## Photoreceptor segment proteome of mice with rod-specific Vhl knockout versus controls

Photoreceptor inner and outer segments were separated from retinas of 2.5-month-old mice lacking Vhl in rods and from controls. Without VHL the HIF alpha subunits escape degradation, so rods switch on a hypoxic programme that favours glycolysis and lactate production. The inner segments contain most of the rod's mitochondria.

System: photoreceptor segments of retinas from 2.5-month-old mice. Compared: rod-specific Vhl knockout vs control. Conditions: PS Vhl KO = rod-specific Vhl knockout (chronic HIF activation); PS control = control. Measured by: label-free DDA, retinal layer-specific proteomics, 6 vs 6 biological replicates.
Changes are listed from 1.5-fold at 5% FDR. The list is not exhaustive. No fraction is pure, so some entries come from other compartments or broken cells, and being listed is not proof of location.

Of 3029 proteins compared, 12 were higher and 7 lower in “PS Vhl KO” than in “PS control”.

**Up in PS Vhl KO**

| Gene | Name | Fold change | Replicates agreeing | q |
| --- | --- | --- | --- | --- |
| Rexo4 | RNA exonuclease 4 | 14-fold | 6/6 | 0.002 |
| Czib | CXXC motif containing zinc binding protein | 8.3-fold | 6/6 | 2e-05 |
| Ythdf3 | YTH domain-containing family protein 3 | 6.1-fold | 6/6 | 0.0001 |
| Mthfd1l | Monofunctional C1-tetrahydrofolate synthase, mitochondrial | 4.2-fold | 6/6 | 0.008 |
| Rpp30 | Ribonuclease P protein subunit p30 | 3.7-fold | 6/6 | 0.01 |
| Denr | Density-regulated protein | 3.3-fold | 6/6 | 0.04 |
| Slc16a3 | Monocarboxylate transporter 4 | 2.8-fold | 6/6 | 0.04 |
| Morc2a | ATPase MORC2A | 2.8-fold | 6/6 | 0.008 |
| Fabp7 | Fatty acid-binding protein, brain | 2.7-fold | 6/6 | 0.05 |
| Psmg2 | Proteasome assembly chaperone 2 | 2.3-fold | 6/6 | 0.007 |
| Mfge8 | Lactadherin | 2-fold | 6/6 | 0.04 |
| Rrp1b | Ribosomal RNA processing protein 1 homolog B | 1.8-fold | 6/6 | 0.01 |

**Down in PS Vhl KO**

| Gene name | Protein name | Fold change | Replicates agreeing | q |
| --- | --- | --- | --- | --- |
| Adpgk | ADP-dependent glucokinase | 7.1-fold | 6/6 | 0.0003 |
| Hkdc1 | Hexokinase HKDC1 | 3.5-fold | 5/5 | 0.02 |
| Pbrm1 | Protein polybromo-1 | 2.6-fold | 6/6 | 0.001 |
| Rraga | Ras-related GTP-binding protein A | 2.5-fold | 5/5 | 0.007 |
| Osbpl8 | Oxysterol-binding protein-related protein 8 | 2.5-fold | 6/6 | 0.03 |
| Plch2 | 1-phosphatidylinositol 4,5-bisphosphate phosphodiesterase eta-2 | 1.8-fold | 6/6 | 0.03 |
| Cpe | Carboxypeptidase E | 1.6-fold | 6/6 | 0.03 |

The lactate exporter MCT4 (Slc16a3) rises, fitting increased lactate output from rods with active HIF, and the mitochondrial folate enzyme MTHFD1L also increases. Serotransferrin is detected only in the knockouts; its gene is a HIF target, though it is also a plasma protein.